Serine (Or cysteine) peptidase inhibitor, clade A, member 5 (Serpina5) in Rattus norvegicus

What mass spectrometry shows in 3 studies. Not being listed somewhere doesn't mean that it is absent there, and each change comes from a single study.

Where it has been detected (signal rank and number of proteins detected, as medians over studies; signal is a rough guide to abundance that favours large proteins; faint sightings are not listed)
spermatocytes: #1000 of 4300 (1 study)
spermatids: #1100 of 4200 (1 study)
urine: #1000 of 1900 (1 study)
testis: #2300 of 5600 (1 study)
Sertoli cells: #3000 of 4400 (1 study)

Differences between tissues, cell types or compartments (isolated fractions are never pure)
Rattus norvegicus; testis vs kidney: quantified only in testis (n=4)